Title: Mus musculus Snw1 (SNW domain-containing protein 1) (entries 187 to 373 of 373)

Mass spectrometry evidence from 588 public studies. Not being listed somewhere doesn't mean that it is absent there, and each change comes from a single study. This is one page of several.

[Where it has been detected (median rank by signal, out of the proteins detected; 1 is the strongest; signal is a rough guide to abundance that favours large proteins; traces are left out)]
* bEnd.3 cells	#2100 of 5600 (1 study)
* NSC-34 cells	#2200 of 6300 (1 study)
* mini-oocytes	#2200 of 6000 (1 study)
* spinal cord macrophages	#2600 of 8400 (1 study)
* primary neurons	#2800 of 9200 (1 study)
* glomerular endothelial cells	#1800 of 4000 (1 study)
* TtT/GF cells	#1300 of 2000 (1 study)
* distal colon	#2300 of 6000 (1 study)
* γδT17 cells	#2300 of 6100 (1 study)
* thoracic aorta	#2600 of 7900 (1 study)
* lung	#2300 of 6000 (16 studies, middle half 1300 to 2900)
* ileum	#2300 of 6100 (1 study)
* gonadal white adipocytes	#2600 of 7600 (1 study)
* cerebral cortex	#2500 of 6700 (8 studies, middle half 1900 to 3100)
* Hoxb8-derived macrophages	#2200 of 5100 (2 studies, 1800 to 2600)
* proximal colon	#2400 of 5900 (1 study)
* abscess interface (Mus musculus with Staphylococcus aureus)	#1400 of 2200 (1 study)
* heart left ventricle	#2000 of 4000 (2 studies, 1900 to 2000)
* liver-recruited macrophages	#2100 of 4600 (1 study)
* cecum	#2000 of 4200 (1 study)
* dorsal root ganglion	#2800 of 7900 (3 studies, 2700 to 3200)
* Hepa 1-6 cells	#2500 of 6100 (2 studies, 2200 to 2700)
* sublingual gland	#2000 of 3900 (1 study)
* gastric epithelial cells	#2100 of 4400 (1 study)
* colon	#2100 of 4400 (8 studies, middle half 1900 to 2200)
* striatum	#2500 of 6100 (6 studies, 1700 to 3500)
* kidney abscess (Mus musculus with Staphylococcus aureus)	#1500 of 2100 (1 study)
* hippocampal neurons	#2700 of 7300 (2 studies, 2400 to 3100)
* epididymal white adipose tissue	#2200 of 4800 (3 studies, 2200 to 2900)
* small intestine	#2500 of 6000 (2 studies, 2400 to 2600)
* aorta	#2200 of 4600 (2 studies, 1600 to 2900)
* hippocampal CA pyramidal cell layer	#2000 of 3800 (1 study)
* mesangial cells	#1900 of 3500 (1 study)
* N9 microglia	#2600 of 6300 (1 study)
* granulosa cells	#1900 of 3200 (1 study)
* cortical astrocytes	#2700 of 6500 (1 study)
* alveolar macrophages	#2200 of 4000 (1 study)
* blood myeloid cells	#2600 of 6000 (1 study)
* late 2-cell embryo	#2500 of 5200 (2 studies, 2400 to 2500)
* brain	#2600 of 5900 (30 studies, middle half 2100 to 3700)
* lung neutrophils	#2200 of 4000 (2 studies, 1800 to 2600)
* liver	#2600 of 5400 (61 studies, middle half 2100 to 3000)
* MPC3 cells	#1800 of 2500 (1 study)
* tendon	#2100 of 3600 (1 study)
* muscle-tendon junction	#2100 of 3400 (1 study)
* pancreas	#3100 of 7400 (2 studies)
* kidney tubules	#2800 of 6100 (2 studies, 2700 to 2800)
* thalamus	#3400 of 8800 (1 study)
* submandibular gland	#2200 of 3900 (1 study)
* large intestine	#3100 of 7300 (1 study)
* prefrontal cortex	#2900 of 6200 (3 studies, 2700 to 4300)
* muscle	#2200 of 3500 (1 study)
* kidney	#2900 of 5800 (16 studies, middle half 2800 to 3400)
* subcutaneous adipose tissue	#3000 of 6200 (2 studies, 2100 to 4000)
* brain endothelial cells	#2700 of 4900 (4 studies, 1800 to 2900)
* spleen T cells	#2200 of 3300 (1 study)
* right ventricle	#2700 of 4800 (2 studies, 2500 to 2900)
* quadriceps muscle	#2500 of 4200 (2 studies, 1700 to 3300)
* sciatic nerve	#3200 of 6700 (4 studies, 2800 to 3600)
* brown adipose tissue	#2700 of 4700 (5 studies, 940 to 3800)
* forepaw	#2300 of 3500 (1 study)
* mast cells	#3200 of 6600 (1 study)
* hippocampus	#3100 of 6000 (15 studies, middle half 2300 to 3400)
* adipose tissue	#3300 of 6500 (1 study)
* stomach	#3600 of 7700 (3 studies, 2200 to 3800)
* back skin	#2500 of 3600 (1 study)
* heart	#2900 of 4900 (12 studies, middle half 2000 to 3100)
* spinal cord	#3000 of 5400 (2 studies, 2000 to 4100)
* visceral adipose tissue	#3300 of 6300 (2 studies, 2600 to 4100)
* left ventricle	#2900 of 4700 (2 studies, 2700 to 3000)
* preosteoclasts	#3100 of 5600 (1 study)
* cortico-hippocampal neurons	#2700 of 4000 (1 study)
* MIN6 cells	#3300 of 5600 (2 studies, 1900 to 4800)
* calvarial osteoblasts	#3200 of 4800 (1 study)
* subcutaneous white adipose tissue	#3600 of 6100 (3 studies, 3200 to 3800)
* gonadal adipose tissue	#3700 of 6400 (1 study)
* soleus muscle	#3300 of 5000 (3 studies, 2600 to 3300)
* MII oocytes	#3400 of 5200 (2 studies, 3300 to 3600)
* hypothalamus	#3900 of 6700 (4 studies, 3700 to 4500)
* pericytes	#3400 of 5000 (1 study)

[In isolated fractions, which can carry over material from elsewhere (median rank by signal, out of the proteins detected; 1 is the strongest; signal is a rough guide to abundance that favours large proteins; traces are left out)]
* pluripotent stem cells, chromatin	#220 of 5600 (1 study)
* liver, pericentric heterochromatin	#140 of 2100 (1 study)
* forebrain excitatory neurons, nucleus	#150 of 2100 (1 study)
* early differentiated embryonic stem cells, chromatin	#230 of 4200 (1 study)
* embryonic stem cells, chromatin	#210 of 3400 (6 studies, 120 to 660)
* epiblast stem cells, chromatin	#240 of 4000 (1 study)
* RAW264.7 cells, phagosomes	#210 of 2800 (1 study)
* bone marrow-derived dendritic cells, phagosomes	#200 of 2300 (1 study)
* embryonic stem cells, nucleus	#290 of 4200 (3 studies, 240 to 960)
* brain, pericentric heterochromatin	#290 of 2800 (1 study)
* brain, nucleus	#320 of 3100 (1 study)
* Engelbreth-Holm-Swarm sarcoma, extracellular matrix	#230 of 1600 (1 study)
* liver, nucleus	#310 of 2800 (1 study)
* pachytene/diplotene/diakinesis spermatocytes, chromatin	#280 of 2000 (1 study)
* iKras PDAC cells, OOPS organic phase	#340 of 2600 (1 study)
* embryonic fibroblasts, chromatin gradient fraction 2	#340 of 1900 (1 study)
* leptotene/zygotene spermatocytes, chromatin	#330 of 1700 (1 study)
* embryonic stem cells, nuclear extract	#490 of 3200 (2 studies, 430 to 550)
* retina outer nuclear layer, outer nuclear layer	#520 of 3200 (1 study)
* embryonic stem cells, acid-extracted histones	#320 of 1200 (1 study)
* liver, extracellular matrix	#510 of 2800 (1 study)
* iKras PDAC cells, RNA-bound proteins (OOPS interface)	#500 of 2200 (1 study)
* mesothelial cells, cytosol	#650 of 2600 (1 study)
* embryonic fibroblasts, chromatin gradient fraction 4	#550 of 1900 (1 study)
* C2C12 cells, nucleus	#1000 of 5800 (1 study)
* cortical cultures, culture medium	#680 of 2500 (1 study)
* pancreas, soluble fraction	#920 of 4000 (1 study)
* liver, nuclear extract	#1300 of 6500 (1 study)
* bone marrow, membranes	#1600 of 8500 (1 study)
* mesothelial cells, membranes	#1400 of 6000 (1 study)
* liver, post-nuclear supernatant	#1100 of 3800 (1 study)
* hepatic stellate cells, membranes	#1100 of 3900 (1 study)
* stem cells, chromatin	#1200 of 4300 (1 study)
* kidney, nuclear extract	#1700 of 7200 (1 study)
* bone marrow, cytoplasm	#1700 of 7300 (1 study)
* gonadal white adipocytes, culture medium	#1900 of 6900 (1 study)
* cerebral cortex, synaptoneurosomes	#2200 of 8600 (1 study)

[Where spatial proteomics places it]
* nucleus	kidney, liver, RAW264.7 cells
* nucleus, non-chromatin	E14TG2a cells

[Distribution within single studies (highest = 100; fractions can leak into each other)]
* thymus 100, spleen 33
* blastocyst 100, morula 49, 8-cell embryo 39, 4-cell embryo 28, down to late 1-cell embryo 12
* microglia 100, BV-2 cells 35, cultured microglia 26
* small intestine 100, liver 90, kidney 76, large intestine 76, down to heart 49
* paw skin 100, dorsal spinal cord 77, dorsal root ganglion 59, sciatic nerve 37
* fractions of neural stem cells: nucleus 100, whole 25, cytosol 20
* cerebellum 100, olfactory bulb 63, tectum 49, septum 49, down to striatum 42

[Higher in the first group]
* blastocyst vs full-grown oocyte [blastocysts from C57BL/6J female x PWK/PhJ male mice, cultured in vitro from 8-cell embryos vs full-grown oocytes of C57BL/6J female mice]: quantified only in Blastocyst (n=2)
* neonatal vs normal-hearing adult [cochleae of male BALB/c mice vs cochleae of adult male BALB/c mice]: 2.9× (n=3)
* DSS colitis day 80 vs healthy [decellularized extracellular matrix of colon from mice]: 2.4× (n=5)
* wild-type Citrobacter rodentium infection vs uninfected [intestinal epithelial cells isolated from the colon of mice]: 1.7× (n=2)
* late 2-cell embryo vs late 1-cell embryo [mouse oocytes and preimplantation embryos]: 2.1× (n=3)
* IgE and IL-4 vs untreated [cultured primary mouse mast cells]: 1.8× (n=4)
* IL-4 and IL-33 vs untreated [cultured primary mouse mast cells]: 1.7× (n=4)
* Pkp2 conditional knockout vs control [right ventricle of mice]: 1.3× (n=5)

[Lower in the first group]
* TLR9 ligand added vs none, in wild-type B cells stimulated with anti-IgM and anti-CD40 [splenic CD23+ B cells from mice, purified and stimulated in vitro]: 1.3× (n=4)
* TLR9 ligand added vs none, in Rock1 knockout B cells stimulated with anti-IgM and anti-CD40 [splenic CD23+ B cells from mice, purified and stimulated in vitro]: 1.4× (n=4)
* Compound 27 Elovl1 inhibitor (7 days) vs vehicle [membrane fraction of bone marrow cells from INR leukemic mice co-cultured with bone marrow endothelial cells]: 1.6× (n=3)
* Ctu1 knockout vs control, both with 50 nM rapamycin [mouse EPP2 pancreatic cancer cells with doxycycline-induced Cas9]: 1.8× (n=5)
* Elp3 knockout vs control, both with 50 nM rapamycin [mouse EPP2 pancreatic cancer cells with doxycycline-induced Cas9]: 1.6× (n=5)
* 50 nM rapamycin (40 h) vs DMSO in Ctu1 knockout cells [mouse EPP2 pancreatic cancer cells with doxycycline-induced Cas9]: 1.6× (n=5)
* day 4 neutrophils vs day 0 progenitors, control cells [neutrophils differentiated from mouse Hoxb8 cells for 4 days vs mouse Hoxb8 cell-derived progenitors, before differentiation]: 2× (n=3)
* differentiated enterocyte-like state (Wnt inhibition with IWP-2) vs crypt-like state (Wnt stimulation with CHIR99021) [mini-gut organoids grown from mouse Lgr5+ intestinal stem cells in Matrigel]: 1.6× (n=3)
* differentiated (Wnt inhibition, IWP-2) vs crypt-like (Wnt stimulation, CHIR99021) [mini-gut organoids grown in Matrigel from mouse Lgr5+ intestinal stem cells]: 1.6× (n=3)
* 4 weeks vs 1 week of age [kidney of C57BL/6J mice]: 1.9× (n=10)
* postnatal day 1 vs embryonic day 15.5, wild type [whole lenses of postnatal day 1 C57BL/6J mice vs whole lenses of embryonic day 15.5 C57BL/6J mice]: 1.4× (n=3)
* postnatal day 5 vs day 2 [oocytes isolated from mouse ovaries]: 1.6× (n=6)
* postnatal day 15 vs day 10 [oocytes isolated from mouse ovaries]: 2.4× (n=6)
* beta-cell Vps41 knockout vs floxed control [pancreatic islets of female mice]: 1.6× (n=3)
* 24 h 2D culture of primary hepatocytes vs whole liver [primary hepatocytes isolated from liver of adult male C57BL/6NTac mice and 2D-cultured vs liver of adult male C57BL/6NTac mice]: 3.2× (n=8)
* IFN-γ activation vs resting [phagosomes isolated from RAW264.7 mouse macrophages]: 2.1× (n=3)

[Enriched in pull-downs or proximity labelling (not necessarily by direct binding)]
* BirA*-Roquin-1 pull-down vs BirA* alone [streptavidin pull-downs of BirA*-fusion proximity labeling in mouse embryonic fibroblasts (MEFs)]: 8.9× (n=4)
* EdU pulse-chase (2 h) vs DMSO control with 2 h chase [streptavidin pull-downs of EdU-labelled DNA-bound proteins from murine polyomavirus-infected C57 mouse embryonic fibroblasts]: 6× (n=5)
* Mta3-FLAG pull-down vs untagged control pull-down [anti-FLAG pull-downs from nuclear extracts of mouse E14 embryonic stem cells]: 2.3× (n=3, technical repeats)
* Morc3-3xFLAG pull-down vs untagged control pull-down [anti-FLAG pull-downs from crosslinked chromatin of mouse embryonic stem cells]: quantified only in Morc3-FLAG (n=3)
* anti-ESRRB IP vs control antibody IP, asynchronous cells [control-antibody and anti-ESRRB chromatin immunoprecipitates from crosslinked mouse E14 embryonic stem cells]: quantified only in Asyn ESRRB IP (n=3)
* GR ChIP vs IgG ChIP, low-fat diet [anti-GR chromatin pull-downs from liver of mice on a low-fat diet vs anti-IgG chromatin pull-downs from liver of mice on a low-fat diet]: 4.3× (n=3)
* GFP-liprin-α1 pull-down vs GFP alone, basal glucose [anti-GFP pull-downs from mouse MIN6 cells expressing GFP-liprin-α1 vs anti-GFP pull-downs from mouse MIN6 cells expressing GFP]: quantified only in Liprin basal (n=3)
* 5'tRF-Glu(CTC) mimic pull-down vs scrambled RNA pull-down [RNA pull-downs from mouse MIN6 insulinoma cells]: 4.5× (n=4)
* anti-ARGLU1 pull-down vs IgG, both dexamethasone-treated [RIME antibody pull-downs from mouse Neuro-2a cells]: 13× (n=2)
* wild-type SFPQ pull-down vs empty vector [co-immunoprecipitations from mouse N2A cells expressing HA-tagged human SFPQ variants or empty vector]: 2.1× (n=4)
* MCM2-TurboID pull-down vs control [streptavidin pull-downs of biotinylated proteins from S-phase synchronized mouse NIH3T3 cells]: quantified only in MCM2 (n=2)
* POLE3-TurboID pull-down vs control [streptavidin pull-downs of biotinylated proteins from S-phase synchronized mouse NIH3T3 cells]: quantified only in POLE3 (n=2)
* POLE4-TurboID pull-down vs control [streptavidin pull-downs of biotinylated proteins from S-phase synchronized mouse NIH3T3 cells]: quantified only in POLE4 (n=2)
* poly(A:U) vs poly(U) [nucleic acid affinity pull-downs from lysates of mouse RAW 264.7 macrophages]: 3.3× (n=4)

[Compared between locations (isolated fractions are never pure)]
* brain capillary fraction vs whole brain lysate [Mus musculus]: 2.5× higher (n=4)
* isolated brain endothelial cells vs full brain tissue [Mus musculus]: 3.5× higher (n=4)
* cerebellum vs frontal cortex [Mus musculus]: 2× higher (n=8)
* dentate gyrus granule cells vs CA pyramidal cells [Mus musculus]: 4.4× higher (n=2)
* kidney vs brain [Mus musculus]: 1.9× higher (n=2)
* liver vs brain [Mus musculus]: 1.8× higher (n=2)
* lung vs liver, ZT7 [Mus musculus nuclear extract]: 3× lower (n=3)
* nucleus vs whole cell input [mouse neural stem cells]: 4× higher (n=4)
* nucleus vs cytosol [mouse neural stem cells]: 5× higher (n=4)
* outer nuclear layer vs photoreceptor segments, in control mice [Mus musculus]: 5.9× higher (n=6)
* TIS vs parental cell lysate [Mus musculus T-cell blasts]: 8× lower (n=3)
* exosomes vs parental cell lysate [Mus musculus T-cell blasts]: 3.8× lower (n=3)
* TIS vs parental cell lysate [Mus musculus T-cell blasts]: 3.9× lower (n=3)
* exosomes vs parental cell lysate [Mus musculus T-cell blasts]: 5.8× lower (n=3)
* thymus vs spleen [Mus musculus]: 2.6× higher (n=3)

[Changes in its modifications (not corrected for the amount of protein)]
* S224 phosphorylation (Q9CSN1): JAK2 V617F vs wild-type JAK2, both untreated [mouse Ba/F3 pro-B cells expressing JAK2]: 1.8× higher (n=4)
* S224 phosphorylation (Q9CSN1): day 3 vs day 1 after plating, Erk1 R84H [mouse NIH3T3 cell clones stably expressing human Erk1]: 1.9× higher (n=3)
* S224 phosphorylation (Q9CSN1): BVD-523 vs no inhibitor, Erk1 R84S, day 3 [mouse NIH3T3 cell clones stably expressing human Erk1]: 2× higher (n=3)
* S232 phosphorylation (Q9CSN1): JAK2 V617F vs wild-type JAK2, both untreated [mouse Ba/F3 pro-B cells expressing JAK2]: 2.1× higher (n=4)
* S232 phosphorylation (Q9CSN1): ruxolitinib and EPO vs EPO alone, wild-type JAK2 [mouse Ba/F3 pro-B cells expressing JAK2]: 1.7× higher (n=4)
* S232 phosphorylation (Q9CSN1): HBSS starvation (1 h) vs fed DMEM, in ULK1-re-expressing cells [ULK1/ULK2 double knockout mouse embryonic fibroblasts]: 1.9× lower (n=5)
* S446 phosphorylation (Q9CSN1): EPO vs untreated, wild-type JAK2 [mouse Ba/F3 pro-B cells expressing JAK2]: 2.7× higher (n=4)
* S446 phosphorylation (Q9CSN1): ruxolitinib and EPO vs EPO alone, wild-type JAK2 [mouse Ba/F3 pro-B cells expressing JAK2]: 3.1× lower (n=4)